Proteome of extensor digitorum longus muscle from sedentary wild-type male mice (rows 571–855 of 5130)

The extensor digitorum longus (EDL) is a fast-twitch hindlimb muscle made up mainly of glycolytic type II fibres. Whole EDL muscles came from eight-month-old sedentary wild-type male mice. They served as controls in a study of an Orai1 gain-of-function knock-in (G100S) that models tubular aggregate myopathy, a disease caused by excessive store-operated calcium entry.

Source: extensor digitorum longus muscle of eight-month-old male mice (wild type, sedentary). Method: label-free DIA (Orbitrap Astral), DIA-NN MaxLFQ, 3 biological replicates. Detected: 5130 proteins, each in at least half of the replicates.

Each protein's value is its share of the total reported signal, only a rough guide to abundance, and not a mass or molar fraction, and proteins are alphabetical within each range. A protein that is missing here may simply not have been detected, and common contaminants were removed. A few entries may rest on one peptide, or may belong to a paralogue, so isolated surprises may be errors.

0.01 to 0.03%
- Acad9 Complex I assembly factor ACAD9, mitochondrial
- Acot1/Acot6/Acot2 Acyl-coenzyme A thioesterase 1
- Ahcy Adenosylhomocysteinase
- Ak2 Adenylate kinase 2, mitochondrial
- Anxa11 Annexin A11
- Anxa5 Annexin A5
- Anxa7 Annexin A7
- Arhgdia Rho GDP-dissociation inhibitor 1
- Arpc4 Actin-related protein 2/3 complex subunit 4
- Atad3a ATPase family AAA domain-containing protein 3A
- Atic Bifunctional purine biosynthesis protein ATIC
- Bcat2 Branched-chain-amino-acid aminotransferase, mitochondrial
- Cab39 Calcium-binding protein 39
- Cacng1 Voltage-dependent calcium channel gamma-1 subunit
- Calu Calumenin
- Cand2 Cullin-associated NEDD8-dissociated protein 2
- Cap2 Adenylyl cyclase-associated protein 2
- Capn1 Calpain-1 catalytic subunit
- Capn2 Calpain-2 catalytic subunit
- Cavin2 Caveolae-associated protein 2
- Cavin4 Caveolae-associated protein 4
- Cbr1 Carbonyl reductase [NADPH] 1
- Cct5 T-complex protein 1 subunit epsilon
- Cdipt CDP-diacylglycerol--inositol 3-phosphatidyltransferase
- Ces1c Carboxylesterase 1C
- Col15a1 Collagen alpha-1(XV) chain
- Col5a1 Collagen alpha-1(V) chain
- Col5a2 Collagen alpha-2(V) chain
- Coq7 NADPH-dependent 3-demethoxyubiquinone 3-hydroxylase, mitochondrial
- Cse1l Exportin-2
- Cul5 Cullin-5
- Cyb5r1 NADH-cytochrome b5 reductase 1
- Dbt Lipoamide acyltransferase component of branched-chain alpha-keto acid dehydrogenase complex, mitochondrial
- Ddb1 DNA damage-binding protein 1
- Dmd Dystrophin
- Dnaja2 DnaJ homolog subfamily A member 2
- Dpysl2 Dihydropyrimidinase-related protein 2
- Dusp23 Dual specificity protein phosphatase 23
- Ech1 Delta(3,5)-Delta(2,4)-dienoyl-CoA isomerase, mitochondrial
- Eif3j1/Eif3j2 Eukaryotic translation initiation factor 3 subunit J-A
- Elob Elongin-B
- Endog Endonuclease G, mitochondrial
- Eppk1/Plec Epiplakin
- Eprs1 Bifunctional glutamate/proline--tRNA ligase
- Fgb Fibrinogen beta chain
- Fkbp3 Peptidyl-prolyl cis-trans isomerase FKBP3
- Fundc2 FUN14 domain-containing protein 2
- Gbe1 1,4-alpha-glucan-branching enzyme
- Gc Vitamin D-binding protein
- Gcdh Glutaryl-CoA dehydrogenase, mitochondrial
- Glrx3 Glutaredoxin-3
- Gmpr GMP reductase 1
- Gmpr2/Gmpr GMP reductase 2
- Gpd1l Glycerol-3-phosphate dehydrogenase 1-like protein
- Gpx3 Glutathione peroxidase 3
- Gpx4 Phospholipid hydroperoxide glutathione peroxidase GPX4
- Gstk1 Glutathione S-transferase kappa 1
- Hacd1 Very-long-chain (3R)-3-hydroxyacyl-CoA dehydratase 1
- Hdhd2 Haloacid dehalogenase-like hydrolase domain-containing protein 2
- Hibch 3-hydroxyisobutyryl-CoA hydrolase, mitochondrial
- Hnrnpd Heterogeneous nuclear ribonucleoprotein D0
- Hnrnpk Heterogeneous nuclear ribonucleoprotein K
- Hspb8 Heat shock protein beta-8
- Idh1 Isocitrate dehydrogenase [NADP] cytoplasmic
- Kera Keratocan
- Kgd4 Alpha-ketoglutarate dehydrogenase component 4
- Map2k1 Dual specificity mitogen-activated protein kinase kinase 1
- Mapk12 Mitogen-activated protein kinase 12
- Mpst 3-mercaptopyruvate sulfurtransferase
- Msn/Rdx Moesin
- Mtfp1 Mitochondrial fission process protein 1
- Myh11/Myh10/Myh14/… Myosin-11
- Myh13 Myosin, heavy polypeptide 13, skeletal muscle
- Ndufa11 NADH dehydrogenase [ubiquinone] 1 alpha subcomplex subunit 11
- Ndufb8 NADH dehydrogenase [ubiquinone] 1 beta subcomplex subunit 8, mitochondrial
- Nedd8 Ubiquitin-like protein NEDD8
- Nefl Neurofilament light polypeptide
- Npm1 Nucleophosmin
- Nsfl1c NSFL1 cofactor p47
- Oat Ornithine aminotransferase, mitochondrial
- Otub1 Ubiquitin thioesterase OTUB1
- Pabpc4 Polyadenylate-binding protein
- Pafah1b1 Platelet-activating factor acetylhydrolase IB subunit beta
- Pc Pyruvate carboxylase, mitochondrial
- Pcmt1 Protein-L-isoaspartate(D-aspartate) O-methyltransferase
- Pdk4 [Pyruvate dehydrogenase (acetyl-transferring)] kinase isozyme 4, mitochondrial
- Pdp1 [Pyruvate dehydrogenase [acetyl-transferring]]-phosphatase 1, mitochondrial
- Pitpna Phosphatidylinositol transfer protein alpha isoform
- Plin4 Perilipin-4
- Popdc2 Popeye domain-containing protein 2
- Ppa1 Inorganic pyrophosphatase
- Ppp1ca/Ppp1cb/Ppp1cc Serine/threonine-protein phosphatase PP1-alpha catalytic subunit
- Ppp1r9b Neurabin-2
- Ppp3ca Protein phosphatase 3 catalytic subunit alpha
- Prep Prolyl endopeptidase
- Prkaa2 5'-AMP-activated protein kinase catalytic subunit alpha-2
- Psma3 Proteasome subunit alpha type-3
- Psma5 Proteasome subunit alpha type-5
- Psma6 Proteasome subunit alpha type-6
- Psma7 Proteasome subunit alpha type-7
- Psmb3 Proteasome subunit beta type-3
- Psmc1 26S proteasome regulatory subunit 4
- Psmc2 26S proteasome regulatory subunit 7
- Psmc3 26S proteasome regulatory subunit 6A
- Psmd3 26S proteasome non-ATPase regulatory subunit 3
- Psmd8 26S proteasome non-ATPase regulatory subunit 8
- Qdpr Dihydropteridine reductase
- Rab10 Ras-related protein Rab-10
- Rab2a Ras-related protein Rab-2A
- Rab5c/Rab5b/Rab5a Ras-related protein Rab-5C
- Ran GTP-binding nuclear protein Ran
- Rdx Radixin
- Rpl10 Large ribosomal subunit protein uL16
- Rpl13 Large ribosomal subunit protein eL13
- Rpl18a Large ribosomal subunit protein eL20
- Rpl23 Large ribosomal subunit protein uL14
- Rpl24 Large ribosomal subunit protein eL24
- Rpl29 Large ribosomal subunit protein eL29
- Rpl5 Large ribosomal subunit protein uL18
- Rplp0 Large ribosomal subunit protein uL10
- Rps10 Small ribosomal subunit protein eS10
- Rps14 Small ribosomal subunit protein uS11
- Rps15a Small ribosomal subunit protein uS8
- Rps16 Small ribosomal subunit protein uS9
- Rps18 Small ribosomal subunit protein uS13
- Rps28 Small ribosomal subunit protein eS28
- Rsu1 Ras suppressor protein 1
- Sbk2 Serine/threonine-protein kinase SBK2
- Scrn3 Secernin-3
- Serbp1 SERPINE1 mRNA-binding protein 1
- Serpina1d Alpha-1-antitrypsin 1-4
- Serpinc1 Antithrombin-III
- Sgca Alpha-sarcoglycan
- Smtnl2 Smoothelin-like protein 2
- Stac3 SH3 and cysteine-rich domain-containing protein 3
- Stim1 Stromal interaction molecule 1
- Sypl1 Synaptophysin-like protein 1
- Thbs4 Thrombospondin-4
- Tmem14c Transmembrane protein 14C
- Tmem38b Trimeric intracellular cation channel type B
- Tmod1 Tropomodulin-1
- Tpr Nucleoprotein TPR
- Tut7 Terminal uridylyltransferase 7
- Txndc17 Thioredoxin domain-containing protein 17
- Txnl1 Thioredoxin-like protein 1
- Vcl Vinculin

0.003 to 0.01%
- Acad8 Isobutyryl-CoA dehydrogenase, mitochondrial
- Acot9 Acyl-coenzyme A thioesterase 9, mitochondrial
- Actr1a/Actr1b Alpha-centractin
- Adh1 Alcohol dehydrogenase 1
- Adk Adenosine kinase
- Afg2a ATPase family gene 2 protein homolog A
- Aifm1 Apoptosis-inducing factor 1, mitochondrial
- Akr1b10 Aldo-keto reductase family 1, member B10 (aldose reductase)
- Akr1b7 Aldo-keto reductase family 1 member B7
- Akr7a2 Aflatoxin B1 aldehyde reductase member 2
- Aldh7a1 Alpha-aminoadipic semialdehyde dehydrogenase
- Aldoc/Aldoa Fructose-bisphosphate aldolase C
- Ank3/Ank2 Ankyrin-3
- Arl8a ADP-ribosylation factor-like protein 8A
- Asph Aspartyl/asparaginyl beta-hydroxylase
- Asrgl1 Isoaspartyl peptidase/L-asparaginase
- Atad1 Outer mitochondrial transmembrane helix translocase
- Blvra Biliverdin reductase A
- Bphl Serine hydrolase BPHL
- Camk2b/Camk2g Calcium/calmodulin-dependent protein kinase type II subunit beta
- Cav3 Caveolin-3
- Cd9 CD9 antigen
- Cfl1 Cofilin-1
- Cisd2 CDGSH iron-sulfur domain-containing protein 2
- Clptm1 Putative lipid scramblase CLPTM1
- Cma1 Chymase
- Cops6 COP9 signalosome complex subunit 6
- Cops7a COP9 signalosome complex subunit 7a
- Ctsb Cathepsin B
- Ddost Dolichyl-diphosphooligosaccharide--protein glycosyltransferase 48 kDa subunit
- Dglucy D-glutamate cyclase, mitochondrial
- Dpt Dermatopontin
- Echdc2 Enoyl-CoA hydratase domain-containing protein 2, mitochondrial
- Eif2s1 Eukaryotic translation initiation factor 2 subunit 1
- Eif2s3x/Eif2s3y Eukaryotic translation initiation factor 2 subunit 3, X-linked
- Eif4g1/Eif4g3 Eukaryotic translation initiation factor 4 gamma 1
- Erp44 Endoplasmic reticulum resident protein 44
- Exoc8 Exocyst complex component 8
- Ezr/Msn/Rdx Ezrin
- Fahd1 Oxaloacetate tautomerase FAHD1, mitochondrial
- Fam210a Protein FAM210A
- Fbp2 Fructose-1,6-bisphosphatase isozyme 2
- Fech Ferrochelatase, mitochondrial
- Fga Fibrinogen alpha chain
- Fgg Fibrinogen gamma chain
- Gdi1/Gdi2 Rab GDP dissociation inhibitor alpha
- H1-5 Histone H1.5
- H2az1 Histone H2A.Z
- Hmgb1 High mobility group protein B1
- Hnrnpa2b1 Heterogeneous nuclear ribonucleoproteins A2/B1
- Hsd17b8 (3R)-3-hydroxyacyl-CoA dehydrogenase
- Hspb3 Heat shock protein beta-3
- Impa1 Inositol monophosphatase 1
- Itgb1 Integrin beta-1
- Kng1 Kininogen-1
- Lamb1 Laminin subunit beta-1
- Lnpk Endoplasmic reticulum junction formation protein lunapark
- Lonp1 Lon protease homolog, mitochondrial
- Lrrc20 Leucine-rich repeat-containing protein 20
- Map2k3/Map2k6 Dual specificity mitogen-activated protein kinase kinase 3
- Map3k20 Mitogen-activated protein kinase kinase kinase 20
- Mavs Mitochondrial antiviral-signaling protein
- Mccc1 Methylcrotonoyl-CoA carboxylase subunit alpha, mitochondrial
- Mccc2 Methylcrotonoyl-CoA carboxylase beta chain, mitochondrial
- Mcts1 Malignant T-cell-amplified sequence 1
- Mdp1 Magnesium-dependent phosphatase 1
- Mettl7a1 Methyltransferase-like 7A1
- Mfap2 Microfibrillar-associated protein 2
- Mia3 Transport and Golgi organization protein 1 homolog
- Mlec Malectin
- Mmut Methylmalonyl-CoA mutase, mitochondrial
- Mtarc2 Mitochondrial amidoxime reducing component 2
- Mtdh Protein LYRIC
- Mthfd1 C-1-tetrahydrofolate synthase, cytoplasmic
- Mvp Major vault protein
- Myh9 Myosin-9
- Myl4 Myosin light chain 4
- Mypn Myopalladin
- Nap1l4 Nucleosome assembly protein 1-like 4
- Ncl Nucleolin
- Ndufv3 NADH dehydrogenase [ubiquinone] flavoprotein 3, mitochondrial
- Nit2 Omega-amidase NIT2
- Nqo2 Ribosyldihydronicotinamide dehydrogenase [quinone]
- Opa1 Dynamin-like GTPase OPA1, mitochondrial
- Pacsin3 Protein kinase C and casein kinase II substrate protein 3
- Paics Bifunctional phosphoribosylaminoimidazole carboxylase/phosphoribosylaminoimidazole succinocarboxamide synthetase
- Pdia6 Protein disulfide-isomerase A6
- Pdpr Pyruvate dehydrogenase phosphatase regulatory subunit, mitochondrial
- Pgls 6-phosphogluconolactonase
- Phpt1 14 kDa phosphohistidine phosphatase
- Ppa2 Inorganic pyrophosphatase 2, mitochondrial
- Ppp1cb Serine/threonine-protein phosphatase PP1-beta catalytic subunit
- Ppp1r7 Protein phosphatase 1 regulatory subunit 7
- Ppp3cb/Ppp3cc/Ppp3ca Serine/threonine-protein phosphatase 2B catalytic subunit beta isoform
- Psma4 Proteasome subunit alpha type-4
- Psmb2 Proteasome subunit beta type-2
- Psmc4 26S proteasome regulatory subunit 6B
- Psmc5 26S proteasome regulatory subunit 8
- Psmd13 26S proteasome non-ATPase regulatory subunit 13
- Psmd2 26S proteasome non-ATPase regulatory subunit 2
- Psme4 Proteasome activator complex subunit 4
- Rab18 Ras-related protein Rab-18
- Rab1b Ras-related protein Rab-1B
- Rab6a/Rab6b Ras-related protein Rab-6A
- Rab7a Ras-related protein Rab-7a
- Rars1 Arginine--tRNA ligase, cytoplasmic
- Rmdn1 Regulator of microtubule dynamics protein 1
- Rpl15 Large ribosomal subunit protein eL15
- Rpl21 Large ribosomal subunit protein eL21
- Rpl28 Large ribosomal subunit protein eL28
- Rpl3 Large ribosomal subunit protein uL3
- Rpl31 Large ribosomal subunit protein eL31
- Rpl32 Large ribosomal subunit protein eL32
- Rpl3l Large ribosomal subunit protein uL3-like
- Rpl7 Large ribosomal subunit protein uL30
- Rpn1 Dolichyl-diphosphooligosaccharide--protein glycosyltransferase subunit 1
- Rps12 Small ribosomal subunit protein eS12
- Rps23 Small ribosomal subunit protein uS12
- Rps5 Small ribosomal subunit protein uS7
- Rtcb RNA-splicing ligase RtcB homolog
- S100a6 Protein S100-A6
- Scp2 Sterol carrier protein 2
- Sgcb Beta-sarcoglycan
- Sgcd Delta-sarcoglycan
- Slc44a2 Choline transporter-like protein 2
- Suox Sulfite oxidase, mitochondrial
- Syncrip Heterogeneous nuclear ribonucleoprotein Q
- Tagln Transgelin
- Timm13 Mitochondrial import inner membrane translocase subunit Tim13
- Tnc Tenascin
- Tpp1 Tripeptidyl-peptidase 1
- Tppp3 Tubulin polymerization-promoting protein family member 3
- Tubb5/Tubb2a/Tubb2b/… Tubulin beta-5 chain
- Ube2b Ubiquitin-conjugating enzyme E2 B
- Ube3a Ubiquitin-protein ligase E3A
- Unc45b Protein unc-45 homolog B
- Wdr1 WD repeat-containing protein 1
- Wfs1 Wolframin
- Ywhab 14-3-3 protein beta/alpha